== RNA helicase (DDX17), Canis lupus ==

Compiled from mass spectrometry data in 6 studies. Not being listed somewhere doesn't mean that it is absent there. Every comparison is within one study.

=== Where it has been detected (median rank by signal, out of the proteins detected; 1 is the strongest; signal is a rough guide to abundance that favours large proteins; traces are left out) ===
- MDCK cells (Canis lupus familiaris with Influenza A virus): #81 of 1300 (1 study)
- SI-6 cells (Canis lupus familiaris with Influenza A virus): #89 of 1300 (1 study)
- mammary tumor: #140 of 2000 (1 study)
- endothelial colony-forming cells: #340 of 7200 (1 study)

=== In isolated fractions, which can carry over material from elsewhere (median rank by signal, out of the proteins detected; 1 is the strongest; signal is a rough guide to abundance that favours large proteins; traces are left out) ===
- MDCK cells, extracellular vesicles: #94 of 780 (1 study)
- dog uterine stromal cells, extracellular vesicles: #210 of 2200 (1 study)
- jejunum, mucus: #500 of 3500 (1 study)
- duodenum, mucus: #530 of 3300 (1 study)
- ileum, mucus: #570 of 3100 (1 study)
- distal colon, mucus: #700 of 3600 (1 study)
- proximal colon, mucus: #830 of 3200 (1 study)